# Nitrogen regulatory protein P-II (ZMO0492), Zymomonas mobilis

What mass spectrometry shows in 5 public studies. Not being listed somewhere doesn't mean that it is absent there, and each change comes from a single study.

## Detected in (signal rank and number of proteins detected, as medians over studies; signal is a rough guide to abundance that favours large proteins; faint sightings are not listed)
- cultured cells  #200 of 1500 (5 studies, 150 to 740)

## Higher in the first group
- sucrose-adapted growth vs glucose growth [cell pellets of Zymomonas mobilis ZM4 expressing Caulobacter crescentus glycosyl hydrolase GH3]: 2.2-fold (n=3)
- minimal vs rich medium, anaerobic, growth phase [Zymomonas mobilis ZM4 cells grown in minimal medium with glucose vs Zymomonas mobilis ZM4 cells grown in rich medium with glucose]: 3.9-fold (n=3)
- minimal vs rich medium, anaerobic, stationary phase [Zymomonas mobilis ZM4 cells grown in minimal medium with glucose vs Zymomonas mobilis ZM4 cells grown in rich medium with glucose]: 4.5-fold (n=3)

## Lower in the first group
- aerobic vs anaerobic growth, rich medium, growth phase [Zymomonas mobilis ZM4 cells grown in rich medium with glucose]: 1.6-fold (n=3)
- 100% hydrolysate vs minimal medium [Zymomonas mobilis ZM4 cultures grown anaerobically]: 2-fold (n=3)